**Fgfr3 (Fibroblast growth factor receptor), Rattus norvegicus**

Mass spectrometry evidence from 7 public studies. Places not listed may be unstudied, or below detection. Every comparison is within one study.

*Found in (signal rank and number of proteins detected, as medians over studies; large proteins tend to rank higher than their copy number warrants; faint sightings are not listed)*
- RCS cells	#1300 of 3400 (1 study)
- cerebellar white matter	#2800 of 4900 (1 study)
- spinal cord	#3500 of 6700 (2 studies, 3100 to 3900)
- cerebellum molecular layer	#3600 of 5100 (1 study)
- hippocampus	#5500 of 8900 (2 studies, 4600 to 6500)

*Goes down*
- lung tissue of rats; 6 h after oleic acid vs before treatment: 1.6x (n=3)
- spinal cord of adult Sprague-Dawley rats; cryoapplication spinal cord injury site vs intact (15 h): 2x (n=2)